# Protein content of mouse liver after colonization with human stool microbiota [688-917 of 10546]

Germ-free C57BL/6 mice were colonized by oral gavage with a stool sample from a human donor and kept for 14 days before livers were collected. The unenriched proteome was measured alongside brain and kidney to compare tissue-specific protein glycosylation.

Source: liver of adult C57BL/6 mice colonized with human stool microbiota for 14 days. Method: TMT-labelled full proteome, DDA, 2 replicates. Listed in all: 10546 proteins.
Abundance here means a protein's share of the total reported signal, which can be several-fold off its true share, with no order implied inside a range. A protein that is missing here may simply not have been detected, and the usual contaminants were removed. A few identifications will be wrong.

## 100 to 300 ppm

| Symbol | Accession | Protein name |
| --- | --- | --- |
| A1cf | Q5YD48 | APOBEC1 complementation factor |
| Aacs | Q9D2R0 | Acetoacetyl-CoA synthetase |
| Aadac | Q99PG0 | Arylacetamide deacetylase |
| Abce1 | P61222 | ATP-binding cassette sub-family E member 1 |
| Abcf1 | Q6P542 | ATP-binding cassette sub-family F member 1 |
| Acaa1a | Q921H8 | 3-ketoacyl-CoA thiolase A, peroxisomal |
| Acacb | E9Q4Z2 | Acetyl-CoA carboxylase 2 |
| Acad8 | Q9D7B6 | Isobutyryl-CoA dehydrogenase, mitochondrial |
| Acadsb | Q9DBL1 | Short/branched chain specific acyl-CoA dehydrogenase, mitochondrial |
| Acot12 | Q9DBK0 | Acetyl-coenzyme A thioesterase |
| Acsm5 | Q8BGA8 | Acyl-coenzyme A synthetase ACSM5, mitochondrial |
| Acss2 | Q9QXG4 | Acetyl-coenzyme A synthetase, cytoplasmic |
| Actr3 | Q99JY9 | Actin-related protein 3 |
| Acy1 | Q99JW2 | Aminoacylase-1 |
| Adhfe1 | Q8R0N6 | Hydroxyacid-oxoacid transhydrogenase, mitochondrial |
| Afdn | Q9QZQ1 | Afadin |
| Agxt | O35423 | Alanine--glyoxylate aminotransferase |
| Akr1b1 | P45376 | Aldo-keto reductase family 1 member B1 |
| Ank1 | Q02357 | Ankyrin-1 |
| Anp32a | O35381 | Acidic leucine-rich nuclear phosphoprotein 32 family member A |
| Anxa2 | P07356 | Annexin A2 |
| Anxa7 | Q07076 | Annexin A7 |
| Apoa4 | P06728 | Apolipoprotein A-IV |
| Atic | Q9CWJ9 | Bifunctional purine biosynthesis protein ATIC |
| Atl3 | Q91YH5 | Atlastin-3 |
| Atp11c | Q9QZW0 | Phospholipid-transporting ATPase 11C |
| Atp6v1b2 | P62814 | V-type proton ATPase subunit B, brain isoform |
| Atp6v1e1 | P50518 | V-type proton ATPase subunit E 1 |
| Bag3 | Q9JLV1 | BAG family molecular chaperone regulator 3 |
| Bbox1 | Q924Y0 | Gamma-butyrobetaine dioxygenase |
| Bckdha | P50136 | 2-oxoisovalerate dehydrogenase subunit alpha, mitochondrial |
| Bzw1 | Q9CQC6 | eIF5-mimic protein 2 |
| Cap1 | P40124 | Adenylyl cyclase-associated protein 1 |
| Cars1 | Q9ER72 | Cysteine--tRNA ligase, cytoplasmic |
| Cdc42bpb | Q7TT50 | Serine/threonine-protein kinase MRCK beta |
| Ces1c | P23953 | Carboxylesterase 1C |
| Ces1e | Q64176 | Carboxylesterase 1E |
| Ces2c | Q91WG0 | Acylcarnitine hydrolase |
| Ces3b | Q8VCU1 | Carboxylesterase 3B |
| Cgn | P59242 | Cingulin |
| Chchd3 | Q9CRB9 | MICOS complex subunit Mic19 |
| Ckap5 | A2AGT5 | Cytoskeleton-associated protein 5 |
| Clpx | Q9JHS4 | ATP-dependent clpX-like chaperone, mitochondrial |
| Clybl | Q8R4N0 | Citramalyl-CoA lyase, mitochondrial |
| Cmpk1 | Q9DBP5 | UMP-CMP kinase |
| Cndp2 | Q9D1A2 | Cytosolic non-specific dipeptidase |
| Coro1b | Q9WUM3 | Coronin-1B |
| Cox7b | P56393 | Cytochrome c oxidase subunit 7B, mitochondrial |
| Cpox | P36552 | Oxygen-dependent coproporphyrinogen-III oxidase, mitochondrial |
| Crot | Q9DC50 | Peroxisomal carnitine O-octanoyltransferase |
| Csde1 | Q91W50 | Cold shock domain-containing protein E1 |
| Ctnnb1 | Q02248 | Catenin beta-1 |
| Cyb5b | Q9CQX2 | Cytochrome b5 type B |
| Cyp2c70 | Q91W64 | Cytochrome P450 2C70 |
| Cyp2d22 | Q9JKY7 | Cytochrome P450 |
| Cyp4f14 | Q9EP75 | Leukotriene-B4 omega-hydroxylase 3 |
| Ddah1 | Q9CWS0 | N(G),N(G)-dimethylarginine dimethylaminohydrolase 1 |
| Ddi2 | A2ADY9 | Protein DDI1 homolog 2 |
| Ddx1 | Q91VR5 | ATP-dependent RNA helicase DDX1 |
| Decr2 | Q9WV68 | Peroxisomal 2,4-dienoyl-CoA reductase [(3E)-enoyl-CoA-producing] |
| Dhrs1 | Q99L04 | Dehydrogenase/reductase SDR family member 1 |
| Dhx9 | O70133 | ATP-dependent RNA helicase A |
| Dnajc3 | Q91YW3 | DnaJ homolog subfamily C member 3 |
| Dnm1l | Q8K1M6 | Dynamin-1-like protein |
| Dnpep | Q9Z2W0 | Aspartyl aminopeptidase |
| Echdc1 | Q9D9V3 | Ethylmalonyl-CoA decarboxylase |
| Echdc2 | Q3TLP5 | Enoyl-CoA hydratase domain-containing protein 2, mitochondrial |
| Edf1 | Q9JMG1 | Endothelial differentiation-related factor 1 |
| Ehd1 | Q9WVK4 | EH domain-containing protein 1 |
| Eif2s1 | Q6ZWX6 | Eukaryotic translation initiation factor 2 subunit 1 |
| Eif2s2 | Q99L45 | Eukaryotic translation initiation factor 2 subunit 2 |
| Eif3g | Q9Z1D1 | Eukaryotic translation initiation factor 3 subunit G |
| Eif3l | Q8QZY1 | Eukaryotic translation initiation factor 3 subunit L |
| Eif4g2 | Q62448 | Eukaryotic translation initiation factor 4 gamma 2 |
| Eif5b | Q05D44 | Eukaryotic translation initiation factor 5B |
| Erap1 | Q9EQH2 | Endoplasmic reticulum aminopeptidase 1 |
| Erc1 | Q99MI1 | ELKS/Rab6-interacting/CAST family member 1 |
| Erp44 | Q9D1Q6 | Endoplasmic reticulum resident protein 44 |
| FAM120A | Q6A0A9 | Constitutive coactivator of PPAR-gamma-like protein 1 |
| Farsb | Q9WUA2 | Phenylalanine--tRNA ligase beta subunit |
| Fggy | A2AJL3 | FGGY carbohydrate kinase domain-containing protein |
| Fkbp3 | Q62446 | Peptidyl-prolyl cis-trans isomerase FKBP3 |
| Gars1 | Q9CZD3 | Glycine--tRNA ligase |
| Gckr | Q91X44 | Glucokinase regulatory protein |
| Gclm | O09172 | Glutamate--cysteine ligase regulatory subunit |
| Gfm1 | Q8K0D5 | Elongation factor G, mitochondrial |
| Gk | Q64516 | Glycerol kinase |
| Gls2 | Q571F8 | Glutaminase liver isoform, mitochondrial |
| Glyctk | Q8QZY2 | Glycerate kinase |
| Gm4952 | Q5FW57 | Glycine N-acyltransferase-like protein |
| Grpel1 | Q99LP6 | GrpE protein homolog 1, mitochondrial |
| Gstt3 | Q99L20 | Glutathione S-transferase theta-3 |
| Hao1 | Q9WU19 | 2-Hydroxyacid oxidase 1 |
| Hebp1 | Q9R257 | Heme-binding protein 1 |
| Hibadh | Q99L13 | 3-hydroxyisobutyrate dehydrogenase, mitochondrial |
| Hint1 | P70349 | Adenosine 5'-monophosphoramidase HINT1 |
| Hint2 | Q9D0S9 | Adenosine 5'-monophosphoramidase HINT2 |
| Hsd17b11 | Q9EQ06 | Estradiol 17-beta-dehydrogenase 11 |
| Hspa4l | P48722 | Heat shock 70 kDa protein 4L |
| Hsph1 | Q61699 | Heat shock protein 105 kDa |
| Huwe1 | Q7TMY8 | E3 ubiquitin-protein ligase HUWE1 |
| Hykk | Q5U5V2 | Hydroxylysine kinase |
| Ide | Q9JHR7 | Insulin-degrading enzyme |
| Idh3a | Q9D6R2 | Isocitrate dehydrogenase [NAD] subunit alpha, mitochondrial |
| Idh3b | Q91VA7 | Isocitrate dehydrogenase |
| Iigp1 | Q9QZ85 | Interferon-inducible GTPase 1 |
| Itih2 | Q61703 | Inter-alpha-trypsin inhibitor heavy chain H2 |
| Kars1 | Q99MN1 | Lysine--tRNA ligase |
| Kif5b | Q61768 | Kinesin-1 heavy chain |
| Kmo | Q91WN4 | Kynurenine 3-monooxygenase |
| Kng1 | O08677 | Kininogen-1 |
| Ktn1 | Q61595 | Kinectin |
| Kyat1 | Q8BTY1 | Kynurenine--oxoglutarate transaminase 1 |
| Lactb | Q9EP89 | Serine beta-lactamase-like protein LACTB, mitochondrial |
| Lars1 | Q8BMJ2 | Leucine--tRNA ligase, cytoplasmic |
| Lcp1 | Q61233 | Plastin-2 |
| Lonp2 | Q9DBN5 | Lon protease homolog 2, peroxisomal |
| Man2a1 | P27046 | Alpha-mannosidase 2 |
| Mars1 | Q68FL6 | Methionine--tRNA ligase, cytoplasmic |
| Matr3 | Q8K310 | Matrin-3 |
| Mettl7a1 | Q8C6B0 | Methyltransferase-like 7A1 |
| Mia2 | Q91ZV0 | Melanoma inhibitory activity protein 2 |
| Mlec | Q6ZQI3 | Malectin |
| Mpc2 | Q9D023 | Mitochondrial pyruvate carrier 2 |
| Mup3 | P04939 | Major urinary protein 3 |
| Mvp | Q9EQK5 | Major vault protein |
| Mylk | Q6PDN3 | Myosin light chain kinase, smooth muscle |
| Myo1c | Q9WTI7 | Unconventional myosin-Ic |
| Naa15 | Q80UM3 | N-alpha-acetyltransferase 15, NatA auxiliary subunit |
| Nadk2 | Q8C5H8 | NAD kinase 2, mitochondrial |
| Nampt | Q99KQ4 | Nicotinamide phosphoribosyltransferase |
| Naprt | Q8CC86 | Nicotinate phosphoribosyltransferase |
| Nars1 | Q8BP47 | Asparagine--tRNA ligase, cytoplasmic |
| Nckap1 | P28660 | Nck-associated protein 1 |
| Ndufab1 | Q9CR21 | Acyl carrier protein, mitochondrial |
| Ndufs2 | Q91WD5 | NADH dehydrogenase [ubiquinone] iron-sulfur protein 2, mitochondrial |
| Ndufv1 | Q91YT0 | NADH dehydrogenase [ubiquinone] flavoprotein 1, mitochondrial |
| Ndufv2 | Q9D6J6 | NADH dehydrogenase [ubiquinone] flavoprotein 2, mitochondrial |
| Nme1 | P15532 | Nucleoside diphosphate kinase A |
| Nomo1 | Q6GQT9 | BOS complex subunit NOMO1 |
| Nono | Q99K48 | Non-POU domain-containing octamer-binding protein |
| Nop56 | Q9D6Z1 | Nucleolar protein 56 |
| Nucb1 | Q02819 | Nucleobindin-1 |
| Nudc | O35685 | Nuclear migration protein nudC |
| Numa1 | E9Q7G0 | Nuclear mitotic apparatus protein 1 |
| Ola1 | Q9CZ30 | Obg-like ATPase 1 |
| Papss2 | O88428 | Bifunctional 3'-phosphoadenosine 5'-phosphosulfate synthase 2 |
| Pbld2 | Q9CXN7 | Phenazine biosynthesis-like domain-containing protein 2 |
| Pccb | Q99MN9 | Propionyl-CoA carboxylase beta chain, mitochondrial |
| Pclo | Q9QYX7 | Protein piccolo |
| Pcyt2 | Q922E4 | Ethanolamine-phosphate cytidylyltransferase |
| Pdia5 | Q921X9 | Protein disulfide-isomerase A5 |
| Pebp1 | P70296 | Phosphatidylethanolamine-binding protein 1 |
| Pfkm | P47857 | ATP-dependent 6-phosphofructokinase, muscle type |
| Pitrm1 | Q8K411 | Presequence protease, mitochondrial |
| Plpbp | Q9Z2Y8 | Pyridoxal phosphate homeostasis protein |
| Pm20d1 | Q8C165 | N-fatty-acyl-amino acid synthase/hydrolase PM20D1 |
| Ppid | Q9CR16 | Peptidyl-prolyl cis-trans isomerase D |
| Ppif | Q99KR7 | Peptidyl-prolyl cis-trans isomerase F, mitochondrial |
| Prkaa1 | Q5EG47 | 5'-AMP-activated protein kinase catalytic subunit alpha-1 |
| Prpf8 | Q99PV0 | Pre-mRNA-processing-splicing factor 8 |
| Prrc2c | Q3TLH4 | Protein PRRC2C |
| Psma5 | Q9Z2U1 | Proteasome subunit alpha type-5 |
| Psma6 | Q9QUM9 | Proteasome subunit alpha type-6 |
| Psmc4 | P54775 | 26S proteasome regulatory subunit 6B |
| Psmd11 | Q8BG32 | 26S proteasome non-ATPase regulatory subunit 11 |
| Psmd12 | Q9D8W5 | 26S proteasome non-ATPase regulatory subunit 12 |
| Psmd6 | Q99JI4 | 26S proteasome non-ATPase regulatory subunit 6 |
| Psme2 | P97372 | Proteasome activator complex subunit 2 |
| Ptbp1 | P17225 | Polypyrimidine tract-binding protein 1 |
| Ptgr3 | Q8BGC4 | Prostaglandin reductase-3 |
| Rab10 | P61027 | Ras-related protein Rab-10 |
| Rab11a | P62492 | Ras-related protein Rab-11A |
| Rad23b | P54728 | UV excision repair protein RAD23 homolog B |
| Rars1 | Q9D0I9 | Arginine--tRNA ligase, cytoplasmic |
| Rbmx | Q9WV02 | RNA-binding motif protein, X chromosome |
| Rnh1 | Q91VI7 | Ribonuclease inhibitor |
| Rpl14 | Q9CR57 | Large ribosomal subunit protein eL14 |
| Rpl30 | P62889 | Large ribosomal subunit protein eL30 |
| Rpl37a | P61514 | Large ribosomal subunit protein eL43 |
| Rpl5 | P47962 | Large ribosomal subunit protein uL18 |
| Rps15a | P62245 | Small ribosomal subunit protein uS8 |
| Rps21 | Q9CQR2 | Small ribosomal subunit protein eS21 |
| Rps26 | P62855 | Small ribosomal subunit protein eS26 |
| Rsu1 | Q01730 | Ras suppressor protein 1 |
| Rtcb | Q99LF4 | RNA-splicing ligase RtcB homolog |
| Sacm1l | Q9EP69 | Phosphatidylinositol-3-phosphatase SAC1 |
| Scly | Q9JLI6 | Selenocysteine lyase |
| Sec23a | Q01405 | Protein transport protein Sec23A |
| Sec24d | Q6NXL1 | Sec24-related gene family, member D (S. cerevisiae) |
| Sec63 | Q8VHE0 | Translocation protein SEC63 homolog |
| Sepsecs | Q6P6M7 | O-phosphoseryl-tRNA(Sec) selenium transferase |
| Septin9 | Q80UG5 | Septin-9 |
| Serpina1a | P07758 | Alpha-1-antitrypsin 1-1 |
| Sfxn1 | Q99JR1 | Sideroflexin-1 |
| Slc25a10 | Q9QZD8 | Mitochondrial dicarboxylate carrier |
| Slc25a11 | Q9CR62 | Mitochondrial 2-oxoglutarate/malate carrier protein |
| Smc1a | Q9CU62 | Structural maintenance of chromosomes protein 1A |
| Spag9 | Q58A65 | C-Jun-amino-terminal kinase-interacting protein 4 |
| Sqor | Q9R112 | Sulfide:quinone oxidoreductase, mitochondrial |
| Srp68 | Q8BMA6 | Signal recognition particle subunit SRP68 |
| Srp72 | F8VQC1 | Signal recognition particle subunit SRP72 |
| Srpra | Q9DBG7 | Signal recognition particle receptor subunit alpha |
| Ssb | P32067 | Lupus La protein homolog |
| Stard10 | Q9JMD3 | START domain-containing protein 10 |
| Stbd1 | Q8C7E7 | Starch-binding domain-containing protein 1 |
| Stt3a | P46978 | Dolichyl-diphosphooligosaccharide--protein glycosyltransferase subunit STT3A |
| Sult1a1 | P52840 | Sulfotransferase 1A1 |
| Sult1d1 | Q3UZZ6 | Sulfotransferase 1 family member D1 |
| Syncrip | Q7TMK9 | Heterogeneous nuclear ribonucleoprotein Q |
| Syne1 | Q6ZWR6 | Nesprin-1 |
| Tdo2 | P48776 | Tryptophan 2,3-dioxygenase |
| Thnsl2 | Q80W22 | Threonine synthase-like 2 |
| Thrap3 | Q569Z6 | Thyroid hormone receptor-associated protein 3 |
| Tjp1 | P39447 | Tight junction protein 1 |
| Tns1 | E9Q0S6 | Tensin-1 |
| Top2b | Q64511 | DNA topoisomerase 2-beta |
| Tpmt | O55060 | Thiopurine S-methyltransferase |
| Ttr | P07309 | Transthyretin |
| Twf1 | Q91YR1 | Twinfilin-1 |
| Txndc5 | Q91W90 | Thioredoxin domain-containing protein 5 |
| Txnrd1 | Q9JMH6 | Thioredoxin reductase 1, cytoplasmic |
| Uggt1 | Q6P5E4 | UDP-glucose:glycoprotein glucosyltransferase 1 |
| Ugt2b38 | Q91WH2 | UDP glucuronosyltransferase 2 family, polypeptide B38 |
| Urah | Q9CRB3 | 5-hydroxyisourate hydrolase |
| Utrn | E9Q6R7 | Utrophin |
| Vapb | Q9QY76 | Vesicle-associated membrane protein-associated protein B |
| Vps35 | Q9EQH3 | Vacuolar protein sorting-associated protein 35 |
| Wdr1 | O88342 | WD repeat-containing protein 1 |
| Yars1 | Q91WQ3 | Tyrosine--tRNA ligase, cytoplasmic |